== Pseudomonas aeruginosa Histidine kinase (PA14_10770) [A0A0H2ZG06] ==

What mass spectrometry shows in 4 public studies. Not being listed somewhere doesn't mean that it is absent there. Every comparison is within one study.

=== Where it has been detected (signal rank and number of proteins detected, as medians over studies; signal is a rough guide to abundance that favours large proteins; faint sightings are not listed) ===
cultured cells; no. 1300 of 2700 (4 studies, 840 to 1900)

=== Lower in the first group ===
Pseudomonas aeruginosa PA14 cells grown in metal-replete chemically defined medium; 10 µM calprotectin vs untreated: 1.6× (n=5)
Pseudomonas aeruginosa UCBPP-PA14 cells in MOPS minimal medium; nutrient-replete growth vs 48 h nitrogen starvation: 7× (n=4)